## iroD (Iron(III) salmochelin esterase) in Escherichia coli [A0A0H2V660]

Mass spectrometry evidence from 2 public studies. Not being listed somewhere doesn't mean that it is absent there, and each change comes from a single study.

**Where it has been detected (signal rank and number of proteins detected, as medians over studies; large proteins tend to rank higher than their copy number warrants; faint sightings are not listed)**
- biofilm (Proteus mirabilis with Escherichia coli with Enterococcus faecalis); #3900 of 5700 (1 study)

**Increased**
- fur deletion vs wild type, anaerobic growth [uropathogenic Escherichia coli CFT073 cells grown in MOPS glucose minimal medium]: 78x (n=3)
- fur ryhB double deletion vs wild type, anaerobic growth [uropathogenic Escherichia coli CFT073 cells grown in MOPS glucose minimal medium]: 82x (n=3)
- fur ryhB double deletion vs wild type, aerobic growth [uropathogenic Escherichia coli CFT073 cells grown in MOPS glucose minimal medium]: 18x (n=3)
- aerobic vs anaerobic growth, wild type [uropathogenic Escherichia coli CFT073 cells grown in MOPS glucose minimal medium]: 2.5x (n=3)